**rpoC (DNA-directed RNA polymerase subunit beta'), Zymomonas mobilis**

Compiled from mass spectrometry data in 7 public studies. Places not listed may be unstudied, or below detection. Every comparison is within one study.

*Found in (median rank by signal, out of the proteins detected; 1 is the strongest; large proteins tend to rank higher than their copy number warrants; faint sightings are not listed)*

cultured cells | rank 16 of 1500 (7 studies, 9 to 20)

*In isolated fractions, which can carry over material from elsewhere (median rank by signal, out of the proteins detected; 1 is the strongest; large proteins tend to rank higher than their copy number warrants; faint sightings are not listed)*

cultured cells, culture medium | rank 97 of 1200 (1 study)

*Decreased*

cellobiose-adapted growth vs glucose growth — cell pellets of Zymomonas mobilis ZM4 expressing Caulobacter crescentus glycosyl hydrolase GH3 — 1.7x (n=3)